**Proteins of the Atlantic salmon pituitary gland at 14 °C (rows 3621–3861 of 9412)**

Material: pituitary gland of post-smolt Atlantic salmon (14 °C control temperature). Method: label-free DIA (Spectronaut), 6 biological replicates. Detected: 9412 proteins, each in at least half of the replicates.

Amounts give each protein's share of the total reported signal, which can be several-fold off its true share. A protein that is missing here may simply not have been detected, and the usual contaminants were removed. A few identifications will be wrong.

gene	description	share (ppm)	found in
LOC106568821	Receptor-type tyrosine-protein phosphatase N2-like isoform X1	23	5/6
LOC106566384	Guanine nucleotide-binding protein G(K) subunit alpha-like	23	6/6
LOC100380866	Histone-lysine N-trimethyltransferase SMYD5	23	6/6
LOC106569535	Dual specificity mitogen-activated protein kinase kinase 2-like	23	6/6
LOC106569697	Uridylate-specific endoribonuclease	23	6/6
cisd2b	CDGSH iron-sulfur domain-containing protein 2B	23	6/6
LOC106584961	Isotocin-neurophysin IT 2	23	6/6
LOC106571319	Laminin subunit alpha-4-like isoform X1	23	6/6
hexdc	beta-N-acetylhexosaminidase	23	6/6
UFSP2	Ufm1-specific protease 2	23	6/6
CSGA	C-factor	23	6/6
nsrp1	Nuclear speckle splicing regulatory protein 1	23	6/6
LOC106566534	Complement C1q tumor necrosis factor-related protein 3-like	23	6/6
LOC106563219	Serine/threonine-protein phosphatase 2A 55 kDa regulatory subunit B	23	6/6
WRB	Guided entry of tail-anchored proteins factor 1	23	5/6
LOC106581236	KH domain-containing, RNA-binding, signal transduction-associated protein 1-like isoform X1	23	6/6
LOC106564826	Interferon regulatory factor 2-binding protein 2-B-like	23	6/6
LOC106608304	Acetyl-coenzyme A synthetase	23	6/6
fam96a	MIP18 family protein FAM96A	23	6/6
LOC106567950	Microtubule-associated protein 6 homolog isoform X1	23	5/6
LOC106574726	CD48 antigen-like	23	6/6
slc38a10	Sodium-coupled neutral amino acid transporter 10 isoform X2	23	5/6
tdp2	Tyrosyl-DNA phosphodiesterase 2 isoform X1	23	5/6
LOC106583752	ER membrane protein complex subunit 2	23	6/6
LOC106613712	Fibrillin-2-like	23	6/6
LOC106584398	Secretory carrier-associated membrane protein	23	6/6
LOC106591672	Probable cationic amino acid transporter	23	5/6
IF4EA	Eukaryotic translation initiation factor 4E-1A	23	6/6
fdxr	NADPH:adrenodoxin oxidoreductase, mitochondrial	23	6/6
hrsp12	2-iminobutanoate/2-iminopropanoate deaminase	23	6/6
RFC5	Replication factor C subunit 5	23	6/6
asmtl	N-acetylserotonin O-methyltransferase-like protein isoform X1	23	6/6
PK1IP	p21-activated protein kinase-interacting protein 1-like	23	6/6
LOC106571444	CAD protein	23	6/6
LOC106576618	Peptide-methionine (R)-S-oxide reductase	23	6/6
scamp5	Secretory carrier-associated membrane protein	23	6/6
MTMR6	phosphatidylinositol-3-phosphatase	23	6/6
LOC106607970	Sorting nexin-3-like	23	6/6
LOC106561063	Switch-associated protein 70-like isoform X1	23	6/6
MT-ND1	NADH-ubiquinone oxidoreductase chain 1	23	5/6
LOC106580499	Low molecular weight neuronal intermediate filament-like	23	6/6
LOC106575554	Calcium-binding protein 39-like	23	6/6
LOC106602229	Fatty-acid amide hydrolase 2-A-like isoform X1	23	6/6
ctcf	Transcriptional repressor CTCF isoform X1	23	6/6
hypk	Huntingtin-interacting protein K	23	6/6
amdhd2	N-acetylglucosamine-6-phosphate deacetylase	23	6/6
LOC106606088	Trichohyalin-like isoform X1	23	6/6
LOC106582151	WD repeat-containing protein mio-like	23	6/6
DCTN5	Dynactin subunit 5	23	6/6
PSB4	Proteasome subunit beta	23	6/6
LOC106579970	Nascent polypeptide-associated complex subunit alpha, muscle-specific form-like	23	5/6
COX5B	Cytochrome c oxidase subunit 5B, mitochondrial	23	6/6
LOC106587191	Ubiquitin carboxyl-terminal hydrolase 47	22	6/6
LOC106587534	Ras-related protein R-Ras2 isoform X1	22	6/6
cf115	Costars family protein ABRACL	22	6/6
LOC106607264	C-type mannose receptor 2-like	22	6/6
FACE1	CAAX prenyl protease	22	6/6
LOC106604847	Insulin-degrading enzyme-like isoform X2	22	6/6
nelfa	Negative elongation factor A	22	6/6
LOC106573427	C2 domain-containing protein 5-like isoform X1	22	5/6
LOC106581560	Fibronectin type-III domain-containing protein 3A-like	22	5/6
glb1	Beta-galactosidase	22	6/6
LOC106560914	Septin	22	6/6
LOC100195798	Caprin-1 isoform X1	22	6/6
LOC106564118	THUMP domain-containing protein 1-like	22	6/6
LOC106582656	Mitochondrial import receptor subunit TOM34-like	22	6/6
LOC106608870	UPF0687 protein C20orf27 homolog	22	5/6
LOC106583697	Cytochrome c oxidase assembly protein COX14 homolog isoform X1	22	6/6
LOC100194632	Endothelial differentiation-related factor 1-1	22	6/6
armt1	Sugar phosphate phosphatase	22	6/6
LOC106580927	Succinate dehydrogenase [ubiquinone] cytochrome b small subunit	22	6/6
rufy3	Protein RUFY3 isoform X1	22	6/6
LOC106560291	Growth hormone-inducible transmembrane protein-like	22	6/6
LOC106592236	RNA-binding protein 12B-A-like	22	6/6
LOC106567535	Phosphatidylinositol-binding clathrin assembly protein-like isoform X1	22	6/6
LOC106573924	Paralemmin-1-like isoform X1	22	6/6
LOC106611888	E3 ubiquitin protein ligase	22	6/6
LOC106568295	Tyrosine-protein phosphatase non-receptor type	22	6/6
LOC106603269	Alpha-L-fucosidase	22	6/6
MCM3	DNA replication licensing factor MCM3	22	6/6
LOC106591425	Serine hydroxymethyltransferase	22	6/6
LOC106612687	Calpain small subunit 1-like	22	6/6
LOC106593754	Secretogranin-3	22	5/6
LOC106589263	PH and SEC7 domain-containing protein 1-like isoform X1	22	5/6
LOC106566246	Extracellular matrix protein 2-like	22	5/6
LOC106604545	LIM and calponin homology domains-containing protein 1-like isoform X1	22	6/6
LOC106587622	F-box only protein 22-like	22	6/6
LOC106588514	Helicase SKI2W-like	22	6/6
LOC106563906	Cell adhesion molecule 2-like	22	6/6
LOC106588439	Solute carrier family 2, facilitated glucose transporter member 1-like isoform X1	22	6/6
rab1a	Ras-related protein Rab-1A isoform X1	22	6/6
LOC106567076	Phosphatidylinositol 5-phosphate 4-kinase type-2 gamma	22	6/6
TMED7	Transmembrane emp24 domain-containing protein 7	22	6/6
LOC106562375	Protein LSM14 homolog A-like isoform X1	22	6/6
LOC106565427	Syntaxin-16-like isoform X1	22	6/6
LOC106608142	Anaphase-promoting complex subunit 1-like isoform X1	22	5/6
LOC106573218	Alpha-parvin-like	22	6/6
LOC106610807	Hydroxymethylglutaryl-CoA lyase, mitochondrial	22	6/6
LOC106585136	VIP36-like protein isoform X1	22	6/6
LOC106570670	Phosphatidylinositide phosphatase SAC1-B	22	6/6
LOC106579709	Abl interactor 1-like isoform X1	22	6/6
LOC106585130	Secreted frizzled-related protein 1-like	22	6/6
LOC106606463	F-box/WD repeat-containing protein 9-like	22	6/6
wdr55	WD repeat-containing protein 55 isoform X1	22	6/6
coch	Cochlin	22	6/6
klc1	Kinesin light chain	22	6/6
LOC106578529	WD repeat-containing protein 37-like	22	6/6
HEM6	coproporphyrinogen oxidase	22	6/6
LOC106581163	RNA polymerase II-associated factor 1 homolog	22	6/6
VATD	V-type proton ATPase subunit D	22	6/6
LOC106571011	Ethanolaminephosphotransferase 1-like	22	6/6
LOC106572912	Laminin subunit alpha-5-like	22	6/6
LOC106564871	Cytoplasmic phosphatidylinositol transfer protein 1-like isoform X1	22	6/6
LOC106589392	ATPase family AAA domain-containing protein 1-B	22	6/6
LOC106563756	Putative monooxygenase p33MONOX	22	6/6
DHRS4	Dehydrogenase/reductase SDR family member 4	22	6/6
LOC106566412	Transmembrane emp24 domain-containing protein 4-like	22	6/6
THOC7	THO complex subunit 7 homolog	22	6/6
LASP1	LIM and SH3 domain protein 1	22	6/6
LOC106592084	Uncharacterized protein LOC106592084	22	6/6
LOC106609801	YEATS domain-containing protein 4	22	6/6
LOC106577319	Testican-2-like	22	5/6
SN25A	Multifunctional fusion protein	22	5/6
PGTA	Geranylgeranyl transferase type-2 subunit alpha	22	6/6
LOC106581500	small monomeric GTPase	22	6/6
SH3L1	SH3 domain-binding glutamic acid-rich-like protein	22	6/6
LOC106600345	Heterogeneous nuclear ribonucleoprotein C-like isoform X1	22	6/6
LOC100286407	Alkaline phosphatase	22	6/6
TSNAX	Translin-associated protein X	22	6/6
LOC106570205	Proline-rich protein PRCC-like isoform X2	22	6/6
HEM2	Delta-aminolevulinic acid dehydratase	22	6/6
scn2b	Sodium channel subunit beta-2	22	5/6
ARCH	Protein archease	22	6/6
LOC106590151	39S ribosomal protein L15, mitochondrial	22	6/6
THUM3	THUMP domain-containing protein 3	22	6/6
ccd82	Coiled-coil domain-containing protein 82 isoform X1	22	6/6
LOC106603525	Coxsackievirus and adenovirus receptor homolog	22	5/6
LOC106602032	Mannose-binding protein C-like	22	6/6
LOC106572114	Cytochrome c oxidase subunit 4	22	6/6
LOC100380644	calcium/calmodulin-dependent protein kinase	22	6/6
LOC106572880	Tumor protein D54-like isoform X1	22	6/6
LOC106580807	Semaphorin-7A-like	22	6/6
LOC106582892	Sodium/hydrogen exchanger	22	5/6
LOC106566352	Laminin subunit alpha-5-like	22	6/6
get4	Golgi to ER traffic protein 4 homolog	22	6/6
gstz1	maleylacetoacetate isomerase	22	6/6
LOC106566479	Protein NDRG3-like isoform X1	22	5/6
LOC106574721	Calcipressin-1-like	22	6/6
LOC106608398	Eukaryotic translation initiation factor 4E type 2-like	22	6/6
LOC106578491	Calponin	22	6/6
spg21	Maspardin	22	6/6
LOC106607285	DnaJ homolog subfamily C member 7-like isoform X1	22	6/6
LOC106586249	Alkylglycerone-phosphate synthase	22	6/6
nup37	Nucleoporin Nup37 isoform X1	22	6/6
LOC106577888	Proline-, glutamic acid- and leucine-rich protein 1	22	6/6
sirt5	NAD-dependent protein deacylase sirtuin-5, mitochondrial	22	6/6
LOC106564051	PDZ and LIM domain protein 5-like isoform X1	22	6/6
LOC106562238	THAP domain-containing protein 11-like	22	6/6
LOC106584137	Plasminogen activator inhibitor 1 RNA-binding protein-like isoform X1	22	6/6
NOG1	Nucleolar GTP-binding protein 1	22	5/6
ak5	Adenylate kinase isoenzyme 5	22	6/6
ddx27	RNA helicase	22	5/6
LOC106578451	choline-phosphate cytidylyltransferase	22	5/6
adpgk	ADP-dependent glucokinase isoform X1	22	6/6
LOC106592130	N-acyl-phosphatidylethanolamine-hydrolyzing phospholipase D-like isoform X1	22	6/6
LOC106589439	Tubulin-specific chaperone C-like	22	6/6
LOC106589449	ADP-ribosylation factor-binding protein GGA1-like	22	6/6
LOC106611634	Nuclear cap-binding protein subunit 1-like isoform X1	22	6/6
sdpr	Serum deprivation-response protein	22	6/6
LOC106589409	Metastasis-associated protein MTA3-like isoform X1	22	6/6
RBX2	RING-box protein 2	22	6/6
LOC100194709	Plectin isoform X1	22	6/6
APOA4	Apolipoprotein A-IV	22	6/6
plec	Plectin isoform X1	22	6/6
GBRL2	Gamma-aminobutyric acid receptor-associated protein-like 2	22	6/6
LOC106567126	Cip1-interacting zinc finger protein-like isoform X1	22	6/6
LOC106586417	Protein disulfide-isomerase A5-like	22	6/6
LOC106611423	Mitochondrial proton/calcium exchanger protein	22	6/6
LOC106576939	Synaptic vesicular amine transporter-like isoform X1	21	5/6
LOC106586265	Muscleblind-like protein 2a isoform X1	21	6/6
rbx1	E3 ubiquitin-protein ligase RBX1	21	6/6
aadat	Kynurenine/alpha-aminoadipate aminotransferase, mitochondrial	21	6/6
arfip2	Arfaptin-2 isoform X1	21	5/6
spag7	Sperm-associated antigen 7 homolog	21	6/6
LOC106597522	Interferon-induced guanylate-binding protein 1-like	21	6/6
LOC106584716	Ubiquitin-conjugating enzyme E2 Q2-like isoform X1	21	6/6
SNAA	Alpha-soluble NSF attachment protein	21	6/6
LOC106570786	non-specific serine/threonine protein kinase	21	6/6
saal1	Protein SAAL1 isoform X1	21	6/6
LOC106576824	SEC23-interacting protein-like isoform X1	21	6/6
wasf1	Wiskott-Aldrich syndrome protein family member	21	5/6
vps52	Vacuolar protein sorting-associated protein 52 homolog	21	6/6
enpp5	Ectonucleotide pyrophosphatase/phosphodiesterase family member 5 isoform X1	21	6/6
LOC106603279	Unconventional myosin-XVIIIa-like isoform X1	21	6/6
TBCD	Tubulin-specific chaperone D	21	6/6
LOC106575752	Coagulation factor X-like	21	6/6
LOC106604363	LRRN4 C-terminal-like protein	21	6/6
LOC106565987	RNA-binding protein 6-like isoform X1	21	6/6
LOC106576044	Synapsin-3-like	21	5/6
macrod2	O-acetyl-ADP-ribose deacetylase MACROD2 isoform X1	21	6/6
LOC106569553	YjeF N-terminal domain-containing protein 3-like	21	5/6
LOC106610070	Parvalbumin	21	5/6
LOC106612652	Bleomycin hydrolase	21	6/6
LOC106612961	2-hydroxyacyl-CoA lyase 2	21	6/6
LOC106577248	Zinc finger protein 883-like	21	5/6
LOC106608633	Pentraxin family member	21	6/6
LOC106606250	39S ribosomal protein L12, mitochondrial-like isoform X1	21	6/6
LOC106569531	Transportin-1-like	21	5/6
cl011	CL011 protein isoform X1	21	6/6
NB5R1	NADH-cytochrome b5 reductase	21	6/6
BRI3B	BRI3-binding protein	21	5/6
PSD7	26S proteasome non-ATPase regulatory subunit 7	21	6/6
LOC106581902	ATP synthase-coupling factor 6, mitochondrial	21	6/6
LOC106602977	Dipeptidyl peptidase 3	21	6/6
exosc5	Exosome complex component RRP46 isoform X1	21	6/6
dbt	Dihydrolipoamide acetyltransferase component of pyruvate dehydrogenase complex	21	6/6
LOC106592070	Dihydropyrimidinase-related protein 2-like	21	6/6
adprh	ADP-ribosylarginine hydrolase	21	6/6
LAP2B	Lamina-associated polypeptide 2, isoforms beta/gamma	21	6/6
LOC100380870	Superkiller viralicidic activity 2-like 2	21	6/6
LOC106607059	BMERB domain-containing protein 1 isoform X1	21	5/6
pfdn5	Prefoldin subunit 5 isoform X1	21	6/6
qtrt1	Queuine tRNA-ribosyltransferase catalytic subunit 1	21	6/6
rcn1	Reticulocalbin-1	21	6/6
LOC106570788	Serine/threonine-protein kinase 3	21	6/6
LOC106570363	Enhancer of filamentation 1-like	21	6/6
LOC106599303	Contactin-associated protein-like 2	21	5/6
LOC106567344	DnaJ homolog subfamily C member 5-like isoform X1	21	6/6
LOC106604848	receptor protein-tyrosine kinase	21	6/6
LOC106599070	Selenoprotein T	21	6/6
LOC106590485	Acyl-coenzyme A thioesterase 9, mitochondrial-like isoform X1	21	6/6
LOC106580422	Tricarboxylate transport protein, mitochondrial-like	21	5/6
LOC106594751	asparaginase	21	6/6
msto1	Protein misato homolog 1	21	6/6
thoc6	THO complex subunit 6 homolog isoform X1	21	5/6
coasy	Bifunctional coenzyme A synthase isoform X1	21	6/6
LOC106564891	Prenylcysteine oxidase-like	21	6/6
fam98a	Protein FAM98A	21	6/6
DHRS1	Dehydrogenase/reductase SDR family member 1	21	6/6
lzic	Protein LZIC isoform X1	21	6/6
ssu72l	RNA polymerase II subunit A C-terminal domain phosphatase SSU72	21	6/6